# Gallus gallus 40S ribosomal protein S8 (RPS8)

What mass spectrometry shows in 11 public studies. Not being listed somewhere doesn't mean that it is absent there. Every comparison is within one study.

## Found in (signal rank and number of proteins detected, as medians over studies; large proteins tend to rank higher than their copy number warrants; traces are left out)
• midbrain [no. 70 of 5800 (1 study)]
• chondrogenic micromass culture [no. 75 of 5900 (1 study)]
• embryonic fibroblasts [no. 75 of 2300 (1 study)]
• DT40 cells [no. 170 of 5100 (2 studies, 54 to 280)]
• skeletal muscle [no. 100 of 1000 (1 study)]
• liver [no. 210 of 3300 (2 studies, 110 to 300)]
• brain [no. 330 of 6300 (1 study)]
• bursa of Fabricius (Gallus gallus with Reticuloendotheliosis virus) [no. 640 of 5600 (1 study)]

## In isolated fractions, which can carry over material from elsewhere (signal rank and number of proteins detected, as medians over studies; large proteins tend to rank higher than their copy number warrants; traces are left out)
• DT40 cells, chromatin [no. 320 of 4200 (1 study)]

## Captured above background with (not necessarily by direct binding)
• anti-GFP pull-down of PCM1-GFP vs IgG control pull-down, in STIL knockout cells [pull-downs of centriolar satellites from sucrose gradient fractions of chicken STIL knockout DT40 cells expressing PCM1-GFP]: 7.3x (n=4)

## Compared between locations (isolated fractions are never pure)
• migrasomes (collagen) vs cell body [Gallus gallus embryo cells]: 2.2x higher (n=3)

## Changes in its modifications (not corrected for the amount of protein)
• T189 phosphorylation (A0A1D5PT58): 4 h incubation at 37.8 °C vs diapause [chicken embryos (blastoderm)]: 1.3x higher (n=3)